Title: Nitrogen starvation versus nitrogen-sufficient growth in whole Arabidopsis thaliana atg5 autophagy mutant plants (1 to 239 of 3113)

Whole Arabidopsis thaliana atg5 mutant plants, which cannot form autophagosomes, were deprived of nitrogen and compared with mutant plants grown with adequate nitrogen. Autophagy normally helps recycle nitrogen from chloroplast and other proteins during nitrogen limitation.

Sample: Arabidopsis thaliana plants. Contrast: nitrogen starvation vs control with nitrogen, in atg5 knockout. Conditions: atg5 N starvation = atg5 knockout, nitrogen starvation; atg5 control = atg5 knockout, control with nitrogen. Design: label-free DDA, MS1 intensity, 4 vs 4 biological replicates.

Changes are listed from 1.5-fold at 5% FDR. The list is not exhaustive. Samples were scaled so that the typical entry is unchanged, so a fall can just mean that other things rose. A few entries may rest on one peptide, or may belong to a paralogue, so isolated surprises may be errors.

Of 6328 proteins compared, 1447 were higher and 1666 lower in “atg5 N starvation” than in “atg5 control”.

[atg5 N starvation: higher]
- AT5G41540.1 — 380×, 4/4 agree, q=0.001
- GLP9 (Germin-like protein subfamily 1 member 8) [Q9LEA7] — 180×, 4/4 agree, q=3e-06
- At2g05260 ((thale cress) hypothetical protein) [AT2G05260] — 120×, 4/4 agree, q=2e-06
- GLN1-4 (Glutamine synthetase cytosolic isozyme 1-4) [Q9FMD9] — 100×, 4/4 agree, q=2e-07
- GSH3 (Probable glutamate dehydrogenase 3) [Q9S7A0] — 63×, 4/4 agree, q=1e-07
- AT4G14060.1 — 58×, 4/4 agree, q=4e-08
- PXG3 (Probable peroxygenase 3) [O22788] — 53×, 4/4 agree, q=9e-06
- HIPL2 (HIPL2 protein) [Q94F08] — 52×, 4/4 agree, q=3e-07
- EULS3 (Ricin B-like lectin EULS3) [Q945P1] — 52×, 4/4 agree, q=5e-07
- NIT4 (Bifunctional nitrilase/nitrile hydratase NIT4) [P46011] — 50×, 4/4 agree, q=1e-07
- At1g67360 (REF/SRPP-like protein At1g67360) [Q9FYF7] — 47×, 4/4 agree, q=3e-08
- NPF8.3 (Protein NRT1/ PTR FAMILY 8.3) [P46032] — 45×, 4/4 agree, q=1e-05
- AMC9 (Metacaspase-9) [Q9FYE1] — 41×, 4/4 agree, q=7e-06
- At5g18640 (Alpha/beta-Hydrolases superfamily protein) [AT5G18640] — 39×, 4/4 agree, q=0.005
- At5g59530 (1-aminocyclopropane-1-carboxylate oxidase homolog 11) [Q9LTH8] — 36×, 4/4 agree, q=9e-07
- IPSP (Metal-independent phosphoserine phosphatase) [F4KI56] — 34×, 4/4 agree, q=4e-05
- UGT72E3 (UDP-glycosyltransferase 72E3) [O81498] — 33×, 4/4 agree, q=5e-06
- AT4G12290.1 (Copper Amine Oxidase) — 32×, 4/4 agree, q=1e-08
- PP2A8 (Protein PHLOEM PROTEIN 2-LIKE A8) [Q9FHE9] — 30×, 4/4 agree, q=0.0005
- At5g38020 (At5g38020) [AT5G38020] — 24×, 4/4 agree, q=0.003
- At1g08125 (S-adenosyl-L-methionine-dependent methyltransferases superfamily protein) [AT1G08125] — 23×, 4/4 agree, q=3e-05
- DMR6 (Protein DOWNY MILDEW RESISTANCE 6) [Q9FLV0] — 22×, 4/4 agree, q=4e-07
- JAL16 (Jacalin-related lectin 16) [O80735] — 21×, 4/4 agree, q=6e-07
- UGE5 (UDP-glucose 4-epimerase 5) [Q9SN58] — 20×, 4/4 agree, q=2e-06
- MES15 (Putative methylesterase 15, chloroplastic) [F4I0K9] — 17×, 4/4 agree, q=1e-06
- At2g43465 (RNA-binding ASCH domain protein) [AT2G43465] — 17×, 4/4 agree, q=1e-06
- TADA (tRNA(adenine(34)) deaminase, chloroplastic) [Q9S7I0] — 16×, 4/4 agree, q=0.005
- GSTU22 (Glutathione S-transferase U22) [Q8GYM1] — 16×, 4/4 agree, q=8e-07
- GSTU10 (Glutathione S-transferase U10) [Q9CA57] — 16×, 4/4 agree, q=2e-07
- BG2 (Glucan endo-1,3-beta-glucosidase, acidic isoform) [P33157] — 16×, 4/4 agree, q=4e-05
- 4CL4 (4-coumarate--CoA ligase 4) [Q9LU36] — 15×, 4/4 agree, q=1e-06
- At1g77530 (O-methyltransferase family protein) [AT1G77530] — 15×, 4/4 agree, q=2e-05
- HIT4 (Protein HEAT INTOLERANT 4) [A2RVJ8] — 15×, 4/4 agree, q=1e-07
- GSTU9 (Glutathione S-transferase U9) [Q9FUT0] — 14×, 4/4 agree, q=0.0001
- GSTU4 (Glutathione S-transferase U4) [Q9ZW27] — 14×, 4/4 agree, q=2e-05
- At4g32940 (Vacuolar-processing enzyme gamma-isozyme) [Q39119] — 14×, 4/4 agree, q=2e-07
- NIT2 (Nitrilase 2) [P32962] — 13×, 4/4 agree, q=0.002
- CYP81D1 (Cytochrome P450 81D1) [Q9FG65] — 13×, 4/4 agree, q=5e-06
- CML35 (Probable calcium-binding protein CML35) [P30188] — 13×, 4/4 agree, q=2e-06
- IPS3 (Probable inositol 3-phosphate synthase isozyme 3) [Q9LX12] — 13×, 4/4 agree, q=6e-06
- HHT1 (Omega-hydroxypalmitate O-feruloyl transferase) [Q94CD1] — 12×, 4/4 agree, q=4e-06
- NSL1 (MACPF domain-containing protein NSL1) [Q9SGN6] — 12×, 4/4 agree, q=7e-06
- IPS1 (Inositol-3-phosphate synthase isozyme 1) [P42801] — 12×, 4/4 agree, q=3e-08
- SRG1 (Protein SRG1) [Q39224] — 12×, 4/4 agree, q=9e-07
- PAL1 (Phenylalanine ammonia-lyase 1) [P35510] — 12×, 4/4 agree, q=4e-08
- ABCB7 (ABC transporter B family member 7) [Q9FHF1] — 12×, 4/4 agree, q=8e-05
- UGT72E2 (UDP-glycosyltransferase 72E2) [Q9LVR1] — 12×, 4/4 agree, q=6e-05
- At2g15220 (Plant basic secretory protein (BSP) family protein) [AT2G15220] — 12×, 4/4 agree, q=5e-07
- SINAT4 (E3 ubiquitin-protein ligase SINAT4) [Q9STN8] — 12×, 4/4 agree, q=2e-06
- AOX1A (Ubiquinol oxidase 1a, mitochondrial) [Q39219] — 12×, 4/4 agree, q=1e-05
- PER54 (Peroxidase 54) [Q9FG34] — 12×, 4/4 agree, q=9e-05
- FKBP17-2 (Peptidyl-prolyl cis-trans isomerase FKBP17-2, chloroplastic) [Q9LDY5] — 11×, 4/4 agree, q=1e-05
- 2A6 (1-aminocyclopropane-1-carboxylate oxidase homolog 5) [Q43383] — 11×, 4/4 agree, q=0.01
- CYP705A12 (Cytochrome P450 705A12) [Q9FH67] — 11×, 4/4 agree, q=0.0002
- ATG4B (Cysteine protease ATG4b) [Q9M1Y0] — 11×, 4/4 agree, q=0.0003
- SAG13 (Senescence-associated protein 13) [Q9ZW18] — 11×, 4/4 agree, q=1e-06
- UGT71C1 (Flavonol 3-O-glucosyltransferase UGT71C1) [O82381] — 11×, 4/4 agree, q=4e-09
- PER15 (Peroxidase 15) [Q9SI16] — 10×, 4/4 agree, q=0.0003
- UGT74E2 (UDP-glycosyltransferase 74E2) [Q9SYK9] — 10×, 4/4 agree, q=0.0001

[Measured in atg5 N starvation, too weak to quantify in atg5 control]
- GLP4 (Germin-like protein subfamily 2 member 1) [P94014] — 4/4 replicates
- CAD8 (Cinnamyl alcohol dehydrogenase 8) [Q02972] — 4/4 replicates
- CEP1 (KDEL-tailed cysteine endopeptidase CEP1) [Q9FGR9] — 4/4 replicates
- IQM4 (IQ domain-containing protein IQM4) [O64851] — 4/4 replicates
- RABE1D (Ras-related protein RABE1d) [Q9LZD4] — 4/4 replicates
- AMC6 (Metacaspase-6) [O64519] — 4/4 replicates
- At2g39530 (CASP-like protein 4D1) [Q8GWD5] — 4/4 replicates
- FAS4 (ATP-dependent RNA helicase DEAH13) [Q9C813] — 4/4 replicates
- VPS60-2 (Vacuolar protein sorting-associated protein 60.2) [Q9FMC5] — 4/4 replicates
- At2g16620 (Protein kinase superfamily protein) [AT2G16620] — 4/4 replicates
- LHT1 (Lysine histidine transporter 1) [Q9FKS8] — 4/4 replicates
- EML1 (Protein EMSY-LIKE 1) [Q9C7C4] — 4/4 replicates
- AT5G36080.1 — 4/4 replicates
- AT4G37370.1 (cytochrome P450, family 81, subfamily D, polypeptide 8) — 4/4 replicates
- OS9 (Protein OS-9 homolog) [Q8GWH3] — 4/4 replicates
- ASMT (Acetylserotonin O-methyltransferase) [Q9T003] — 4/4 replicates
- At4g09750 (NAD(P)-binding Rossmann-fold superfamily protein) [AT4G09750] — 4/4 replicates
- PXMT1 (Paraxanthine methyltransferase 1) [Q9C9M3] — 4/4 replicates
- AMT1-1 (Ammonium transporter 1 member 1) [P54144] — 4/4 replicates
- UGT86A1 (UDP-glycosyltransferase 86A1) [Q9SJL0] — 4/4 replicates
- At1g78800 (Alpha-1,3/1,6-mannosyltransferase ALG2) [AT1G78800] — 4/4 replicates
- At5g01800 (Pulmonary surfactant-associated protein B) [AT5G01800] — 4/4 replicates
- RNS1 (Ribonuclease 1) [P42813] — 4/4 replicates
- PCMP-H27 (Pentatricopeptide repeat-containing protein At4g35130, chloroplastic) [O49619] — 4/4 replicates
- UGT71B5 (UDP-glycosyltransferase 71B5) [O23382] — 4/4 replicates
- NMAT3 (Nuclear intron maturase 3, mitochondrial) [Q9LZA5] — 4/4 replicates
- At3g47050 (Glycosyl hydrolase family protein) [AT3G47050] — 4/4 replicates
- DSEL (Phospholipase A1-IIgamma) [O49523] — 4/4 replicates
- At1g78780 (Pathogenesis-related family protein) [AT1G78780] — 4/4 replicates
- At3g60420 (Phosphoglycerate mutase family protein) [AT3G60420] — 4/4 replicates
- At5g49710 (At5g49710) [AT5G49710] — 4/4 replicates
- At4g20390 (CASP-like protein 1B2) [Q9SUP0] — 4/4 replicates
- DSS1(I) (Protein DELETION OF SUV3 SUPPRESSOR 1(I)) [Q9XIR8] — 4/4 replicates
- JAL23 (Jacalin-related lectin 23) [O80948] — 4/4 replicates
- At3g08890 (DUF538 family protein) [AT3G08890] — 4/4 replicates
- At4g34950 (MAJOR FACILITATOR SUPERFAMILY 1) [AT4G34950] — 4/4 replicates
- BGLU24 (Beta-glucosidase 24) [Q9LKR7] — 4/4 replicates
- MET3 (DNA (cytosine-5)-methyltransferase 3) [Q9T0I1] — 4/4 replicates
- UCC3 (Uclacyanin-3) [Q96316] — 4/4 replicates
- At4g03480 (Ankyrin repeat family protein) [AT4G03480] — 4/4 replicates
- NUP1 (Nuclear pore complex protein NUP1) [Q9CAF4] — 4/4 replicates
- PER30 (Peroxidase 30) [Q9LSY7] — 4/4 replicates
- EXO70B1 (Exocyst complex component EXO70B1) [Q9FGH9] — 4/4 replicates
- FMOGS-OX2 (Flavin-containing monooxygenase FMO GS-OX2) [Q94K43] — 4/4 replicates
- ATG1A (Serine/threonine-protein kinase ATG1a) [Q94C95] — 4/4 replicates
- ALA11 (Probable phospholipid-transporting ATPase 11) [Q9SAF5] — 4/4 replicates
- UGT76D1 (UDP-glycosyltransferase 76D1) [O48715] — 4/4 replicates
- At3g62290 (ADP-ribosylation factor A1E) [AT3G62290] — 4/4 replicates
- CXE15 (Strigolactones hydrolase CXE15) [Q9FG13] — 4/4 replicates
- At3g03350 (NAD(P)-binding Rossmann-fold superfamily protein) [AT3G03350] — 4/4 replicates
- RD19C (Probable cysteine protease RD19C) [Q9SUL1] — 4/4 replicates
- At3g06410 (Zinc finger CCCH domain-containing protein 34) [Q9SQU4] — 4/4 replicates
- MPT2 (Mitochondrial phosphate carrier protein 2, mitochondrial) [Q9M2Z8] — 4/4 replicates
- At1g75040 (Pathogenesis-related protein 5) [P28493] — 4/4 replicates
- At1g29025 (Calcium-binding EF-hand family protein) [AT1G29025] — 4/4 replicates
- At3g28510 (AAA-ATPase At3g28510) [Q9LH84] — 4/4 replicates
- At4g22505 (Bifunctional inhibitor/lipid-transfer protein/seed storage 2S albumin superfamily protein) [AT4G22505] — 4/4 replicates
- GPA1 (Guanine nucleotide-binding protein alpha-1 subunit) [P18064] — 4/4 replicates
- ABCA2 (ABC transporter A family member 2) [Q84K47] — 4/4 replicates
- MBF1C (Multiprotein-bridging factor 1c) [Q9LV58] — 4/4 replicates

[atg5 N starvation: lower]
- AT4G39040.1 (CRM family member subfamily 4) — 350×, 4/4 agree, q=1e-06
- At2g45180 (At2g45180) [AT2G45180] — 320×, 3/3 agree, q=1e-07
- At3g15450 (Aluminum induced protein with YGL and LRDR motifs) [AT3G15450] — 230×, 3/3 agree, q=4e-09
- AAO (L-ascorbate oxidase) [Q8LPL3] — 92×, 2/2 agree, q=1e-06
- DGR1 (Protein DUF642 L-GALACTONO-1,4-LACTONE-RESPONSIVE GENE 1) [Q9SSB7] — 75×, 4/4 agree, q=0.0007
- THO5B (THO complex subunit 5B) [F4K4J0] — 71×, 2/2 agree, q=1e-06
- rpoB (DNA-directed RNA polymerase subunit beta) [P50546] — 67×, 4/4 agree, q=2e-07
- UGD1 (UDP-glucose 6-dehydrogenase 1) [Q9FZE1] — 59×, 2/2 agree, q=3e-05
- At3g22120 (cell wall-plasma membrane linker protein) [AT3G22120] — 58×, 4/4 agree, q=1e-06
- At4g39110 (Probable receptor-like protein kinase At4g39110) [Q9T020] — 56×, 4/4 agree, q=2e-05
- AT1G07705.2 (Negative on TATA less2a) — 54×, 4/4 agree, q=1e-07
- CHLH (Magnesium-chelatase subunit ChlH, chloroplastic) [Q9FNB0] — 52×, 4/4 agree, q=4e-09
- RRP44A (Exosome complex exonuclease RRP44 homolog A) [Q9SHL7] — 52×, 4/4 agree, q=0.005
- BGAL4 (Beta-galactosidase 4) [Q9SCV8] — 52×, 3/3 agree, q=2e-06
- TMK4 (Receptor-like kinase TMK4) [Q9LK43] — 50×, 4/4 agree, q=2e-07
- PRIN2 (Protein PLASTID REDOX INSENSITIVE 2, chloroplastic) [Q9XIK0] — 48×, 3/3 agree, q=1e-06
- FDC1 (Ferredoxin C 1, chloroplastic) [O23344] — 48×, 2/2 agree, q=7e-06
- SCPL8 (Serine carboxypeptidase-like 8) [Q8RUW5] — 46×, 3/3 agree, q=8e-07
- AT5G50310.1 — 42×, 2/2 agree, q=2e-06
- GLUTRBP (Glutamyl-tRNA reductase-binding protein, chloroplastic) [Q9LU39] — 41×, 4/4 agree, q=0.0004
- At3g15680 (At3g15680) [AT3G15680] — 41×, 3/3 agree, q=0.001
- At1g78820 (EP1-like glycoprotein 1) [Q9ZVA1] — 40×, 4/4 agree, q=2e-07
- At4g25730 (tRNA methyltransferase 7b) [AT4G25730] — 40×, 3/3 agree, q=3e-05
- At5g14460 (tRNA pseudouridine(55) synthase) [AT5G14460] — 39×, 3/3 agree, q=1e-05
- At3g12080 (embryo defective 2738) [AT3G12080] — 37×, 4/4 agree, q=1e-05
- At5g06660 (Calcium load-activated calcium channel) [AT5G06660] — 36×, 4/4 agree, q=4e-06
- At5g44390 (Berberine bridge enzyme-like 25) [Q9FKU9] — 35×, 4/4 agree, q=4e-06
- UGE3 (Bifunctional UDP-glucose 4-epimerase and UDP-xylose 4-epimerase 3) [Q8LDN8] — 35×, 4/4 agree, q=8e-06
- THO2 (THO complex subunit 2) [F4IAT2] — 33×, 4/4 agree, q=2e-05
- HEXO3 (Beta-hexosaminidase 3) [Q8L7S6] — 33×, 4/4 agree, q=2e-06
- At3g10405 (At3g10405) [AT3G10405] — 32×, 3/3 agree, q=1e-06
- CP29A (29 kDa ribonucleoprotein, chloroplastic) [Q43349] — 32×, 4/4 agree, q=1e-07
- TIC62 (Protein TIC 62, chloroplastic) [Q8H0U5] — 32×, 3/3 agree, q=5e-05
- At4g17560 (Large ribosomal subunit protein bL19cz) [Q8W463] — 31×, 4/4 agree, q=0.0001
- RH3 (DEAD-box ATP-dependent RNA helicase 3, chloroplastic) [Q8L7S8] — 31×, 4/4 agree, q=4e-09
- DXO1 (NAD-capped RNA hydrolase DXO1) [Q8RY73] — 31×, 4/4 agree, q=0.0007
- At3g03040 (F-box protein At3g03040) [Q9LDJ9] — 30×, 3/3 agree, q=1e-05
- At2g37990 (Ribosome biogenesis regulatory protein homolog) [Q9SH88] — 29×, 2/2 agree, q=5e-05
- At1g33811 (GDSL esterase/lipase At1g33811) [Q8L5Z1] — 29×, 2/2 agree, q=2e-05
- SPT16 (FACT complex subunit SPT16) [O82491] — 29×, 4/4 agree, q=1e-07
- CRTISO (Prolycopene isomerase, chloroplastic) [Q9M9Y8] — 28×, 4/4 agree, q=1e-05
- MCM6 (DNA replication licensing factor MCM6) [F4KAB8] — 28×, 4/4 agree, q=0.0002
- At4g12600 (Ribosomal protein L7Ae/L30e/S12e/Gadd45 family protein) [AT4G12600] — 27×, 4/4 agree, q=0.002
- At1g15730 (At1g15730/F7H2_7) [AT1G15730] — 27×, 4/4 agree, q=2e-07
- At1g33600 (Leucine-rich repeat (LRR) family protein) [AT1G33600] — 27×, 4/4 agree, q=0.0008
- RABA1E (Ras-related protein RABA1e) [O49513] — 26×, 4/4 agree, q=0.0005
- RFS6 (Probable galactinol--sucrose galactosyltransferase 6) [Q8RX87] — 24×, 4/4 agree, q=4e-08
- VPS3 (Vacuolar sorting protein 3) [F4I312] — 23×, 4/4 agree, q=6e-05
- PTAC2 (Pentatricopeptide repeat-containing protein At1g74850, chloroplastic) [Q9S7Q2] — 23×, 4/4 agree, q=2e-07
- AGP31 (Non-classical arabinogalactan protein 31) [Q9FZA2] — 23×, 4/4 agree, q=4e-05
- HDT1 (Histone deacetylase HDT1) [Q9FVE6] — 22×, 4/4 agree, q=0.0005
- At5g46420 (Uncharacterized protein At5g46420) [AT5G46420] — 22×, 4/4 agree, q=7e-05
- EMB2761 (Threonine--tRNA ligase, chloroplastic/mitochondrial 2) [F4IFC5] — 22×, 4/4 agree, q=1e-08
- UXT3 (UDP-xylose transporter 3) [Q8RXL8] — 22×, 4/4 agree, q=3e-07
- FLN2 (Fructokinase-like 2, chloroplastic) [F4I0K2] — 22×, 4/4 agree, q=8e-06
- At5g65840 (Thioredoxin superfamily protein) [AT5G65840] — 22×, 4/4 agree, q=7e-05
- AT4G21445.1 (CHLORORESPIRATORY REDUCTION 9) — 21×, 4/4 agree, q=2e-06
- At1g66520 (pigment defective 194) [AT1G66520] — 21×, 4/4 agree, q=5e-06
- BAM9 (Inactive beta-amylase 9) [Q8VYW2] — 20×, 4/4 agree, q=6e-05
- CXE16 (Probable carboxylesterase 16) [Q8LED9] — 20×, 4/4 agree, q=3e-07

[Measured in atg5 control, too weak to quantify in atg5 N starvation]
- At4g01037 (Protein WHAT'S THIS FACTOR 1 homolog, chloroplastic) [A0MFS5] — 4/4 replicates
- RNC1 (Ribonuclease III domain-containing protein RNC1, chloroplastic) [Q9SZV0] — 4/4 replicates
- ORRM6 (Organelle RRM domain-containing protein 6, chloroplastic) [Q9FX45] — 4/4 replicates
- At3g04650 (AT3g04650/F7O18_13) [AT3G04650] — 4/4 replicates
- At5g33406 (HAT dimerization domain-containing protein / transposase-like protein) [AT5G33406] — 4/4 replicates
- TPS08 (Terpenoid synthase 8) [O65435] — 4/4 replicates
- At1g06760 (Histone H1.1) [P26568] — 4/4 replicates
- PTAC7 (Protein PLASTID TRANSCRIPTIONALLY ACTIVE 7) [Q8VZV9] — 4/4 replicates
- At2g24230 (Probable LRR receptor-like serine/threonine-protein kinase At2g24230) [C0LGK9] — 4/4 replicates
- At5g26110 (non-specific serine/threonine protein kinase) [AT5G26110] — 4/4 replicates
- IPT9 (tRNA dimethylallyltransferase 9) [Q9C5J6] — 4/4 replicates
- ATAB2 (Protein TAB2 homolog, chloroplastic) [Q9SFB3] — 4/4 replicates
- ASN1 (Asparagine synthetase [glutamine-hydrolyzing] 1) [P49078] — 4/4 replicates
- At1g53900 (Translation initiation factor eIF2B subunit alpha) [AT1G53900] — 4/4 replicates
- At3g23450 (Uncharacterized protein At3g23450) [AT3G23450] — 4/4 replicates
- At5g59870 (Probable histone H2A.7) [Q9FJE8] — 4/4 replicates
- At1g68730 (DNL-type domain-containing protein) [AT1G68730] — 4/4 replicates
- At5g20600 (AT5g20600/F7C8_190) [AT5G20600] — 4/4 replicates
- AT5G47020.1 — 4/4 replicates
- At4g34290 ((thale cress) hypothetical protein) [AT4G34290] — 4/4 replicates
- At2g13440 (Glucose-inhibited division family A protein) [AT2G13440] — 4/4 replicates
- At3g09210 (plastid transcriptionally active 13) [AT3G09210] — 4/4 replicates
- GGH3 (Probable gamma-glutamyl hydrolase 3) [Q9ZV85] — 4/4 replicates
- At3g62820 (Pectinesterase inhibitor domain-containing protein) [AT3G62820] — 4/4 replicates
- At1g30730 (Berberine bridge enzyme-like 11) [Q9SA88] — 4/4 replicates
- VAR3 (Zinc finger protein VAR3, chloroplastic) [Q8S9K3] — 4/4 replicates
- C/VIF2 (Cell wall / vacuolar inhibitor of fructosidase 2) [O49603] — 4/4 replicates
- At1g65030 (At1g65030) [AT1G65030] — 4/4 replicates
- At5g59020 (Gb|AAC95187.1) [AT5G59020] — 4/4 replicates
- CPN60B4 (Chaperonin 60 subunit beta 4, chloroplastic) [Q9C667] — 4/4 replicates
- At1g49750 (At1g49750) [AT1G49750] — 4/4 replicates
- DCL (Protein DCL homolog, chloroplastic) [Q9C642] — 4/4 replicates
- BGAL10 (Beta-galactosidase 10) [Q9FN08] — 4/4 replicates
- At1g35340 (ATP-dependent protease La (LON) domain protein) [AT1G35340] — 4/4 replicates
- At5g05210 (AT5g05210/K2A11_8) [AT5G05210] — 4/4 replicates
- At1g29320 (At1g29320) [AT1G29320] — 4/4 replicates
- At2g03980 (GDSL esterase/lipase At2g03980) [Q9SIF5] — 4/4 replicates
- AT3G49990.1 — 4/4 replicates
- At3g12345 ((thale cress) hypothetical protein) [AT3G12345] — 4/4 replicates
- CDKC-2 (Cyclin-dependent kinase C-2) [Q8W4P1] — 4/4 replicates
- PHT4;4 (Ascorbate transporter, chloroplastic) [Q8GX78] — 4/4 replicates
- At2g05400 (Ubiquitin-specific protease family C19-related protein) [AT2G05400] — 4/4 replicates
- RNE (Ribonuclease E/G-like protein, chloroplastic) [F4IV66] — 4/4 replicates
- At1g02870 (Nucleolar protein 16) [AT1G02870] — 4/4 replicates
- AT3G57000.1 — 4/4 replicates
- At4g32590 (2Fe-2S ferredoxin-type domain-containing protein) [AT4G32590] — 4/4 replicates
- RRP45B (Exosome complex component RRP45B) [Q9M209] — 4/4 replicates
- GGT1 (Glutathione hydrolase 1) [Q8VYW6] — 4/4 replicates
- RH21 (DEAD-box ATP-dependent RNA helicase 21) [P93008] — 4/4 replicates
- At1g80180 (MAPK kinase substrate protein At1g80180) [Q9SSC1] — 4/4 replicates
- At4g04940 (Transducin family protein / WD-40 repeat family protein) [AT4G04940] — 4/4 replicates
- BRM (ATP-dependent helicase BRM) [Q6EVK6] — 4/4 replicates
- At3g02060 (ATP-dependent DNA helicase At3g02060, chloroplastic) [F4JFJ3] — 4/4 replicates
- LPE1 (Protein LOW PHOTOSYNTHETIC EFFICIENCY 1, chloroplastic) [Q9SNB7] — 4/4 replicates
- At4g00780 (MATH domain-containing protein) [AT4G00780] — 4/4 replicates
- STR15 (Rhodanese-like domain-containing protein 15, chloroplastic) [Q38853] — 4/4 replicates
- At4g11790 (Uncharacterized protein AT4g11790) [AT4G11790] — 4/4 replicates
- At1g30240 (Uncharacterized protein At1g30240) [AT1G30240] — 4/4 replicates
- AT3G13740.3 — 4/4 replicates
- At1g09390 (GDSL esterase/lipase At1g09390) [O80522] — 4/4 replicates

Nitrogen-scavenging proteins rise as in starved plants generally: glutamine synthetase GLN1-4 (about 100-fold), glutamate dehydrogenase GSH3 (63-fold), and nitrilase NIT4 (50-fold), with the amino acid transporter LHT1 detected only under starvation. Chloroplast proteins such as magnesium-chelatase CHLH, PRIN2 and the glutamyl-tRNA reductase-binding protein fall sharply. This comparison is within the mutant, so autophagy-dependent effects need a wild-type comparison.